PF3D7_0915400, Probable ATP-dependent 6-phosphofructokinase in Plasmodium falciparum

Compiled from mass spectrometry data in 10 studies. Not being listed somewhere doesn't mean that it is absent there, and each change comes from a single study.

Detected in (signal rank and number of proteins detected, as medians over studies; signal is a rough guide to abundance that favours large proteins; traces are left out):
cultured cells: #120 of 3500 (3 studies, 110 to 180)
asexual blood stage (Plasmodium falciparum with Homo sapiens): #230 of 5900 (1 study)
stage V gametocytes: #210 of 2300 (1 study)
cultured cells (Plasmodium falciparum with Homo sapiens): #320 of 2500 (1 study)
gametocytes: #1100 of 4300 (1 study)

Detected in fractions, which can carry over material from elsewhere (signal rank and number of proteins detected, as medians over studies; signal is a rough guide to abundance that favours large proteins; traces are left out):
gametocytes, 25-35% sucrose fraction: #260 of 1600 (1 study)
gametocytes, 35-45% sucrose fraction: #400 of 1700 (1 study)
gametocytes, 45-60% sucrose fraction: #400 of 1700 (1 study)

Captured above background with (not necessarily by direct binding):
rapalog vs no rapalog (C-terminal miniTurbo) [streptavidin pull-downs from asynchronous blood-stage Plasmodium falciparum parasites with endogenously tagged AP1 mu subunit and C-terminally fused miniTurbo]: 2.2× (n=2)
rapalog vs no rapalog (N-terminal miniTurbo) [streptavidin pull-downs from asynchronous blood-stage Plasmodium falciparum parasites with endogenously tagged AP1 mu subunit and N-terminally fused miniTurbo]: 9.6× (n=2)
rapalog vs no rapalog (N-terminal miniTurbo) [streptavidin pull-downs from asynchronous blood-stage Plasmodium falciparum parasites with endogenously tagged AP3 mu subunit and N-terminally fused miniTurbo]: 9.4× (n=2)
rapalog vs no rapalog (N-terminal miniTurbo) [streptavidin pull-downs from asynchronous blood-stage Plasmodium falciparum parasites with endogenously tagged AP4 mu subunit and N-terminally fused miniTurbo]: 6.7× (n=2)
rapalog-induced miniTurbo recruitment to PfVAP vs no rapalog [streptavidin pull-downs from Plasmodium falciparum 3D7 blood-stage parasites expressing 2xFKBP-PfVAP and FRB-miniTurbo]: 4.5× (n=3)
rapalog-induced miniTurbo recruitment to PfVPS13L1 vs no rapalog [streptavidin pull-downs from Plasmodium falciparum 3D7 blood-stage parasites expressing 2xFKBP-tagged PfVPS13L1 and FRB-miniTurbo]: 2.1× (n=3)
PfAP2-P-3HA pull-down vs control pull-down [anti-HA immunoprecipitates from Plasmodium falciparum DiCre clone II3 parasites in human erythrocytes at 16 h post-invasion]: 3.5× (n=3)